**I79_019036 – Integrin alpha-5, Cricetulus griseus**

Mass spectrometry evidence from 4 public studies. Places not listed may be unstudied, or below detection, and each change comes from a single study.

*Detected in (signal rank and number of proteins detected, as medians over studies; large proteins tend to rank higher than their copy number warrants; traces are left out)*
  CHO-K1 cells | rank 710 of 4400 (3 studies, 610 to 1500)
  CHO-K1GS cells | rank 790 of 4700 (1 study)

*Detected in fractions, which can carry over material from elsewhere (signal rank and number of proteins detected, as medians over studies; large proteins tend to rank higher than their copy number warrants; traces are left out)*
  CHO cells, subcellular fractions pooled | rank 780 of 4600 (1 study)